== Danio rerio golm2 (Protein GOLM2) ==

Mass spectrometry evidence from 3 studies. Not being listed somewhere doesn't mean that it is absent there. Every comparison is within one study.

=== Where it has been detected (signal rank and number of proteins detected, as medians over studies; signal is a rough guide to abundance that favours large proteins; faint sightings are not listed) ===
embryo | #1600 of 3800 (1 study)
liver | #3500 of 5200 (1 study)

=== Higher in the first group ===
zebrafish PAC2 embryonic cell line cultured cells; day 28 (late stationary phase) vs day 4 (early exponential phase): 3.2× (n=3)
zebrafish PAC2 embryonic cell line cultured cells; day 18 (early stationary phase) vs day 7 (mid-exponential phase): 1.7× (n=3)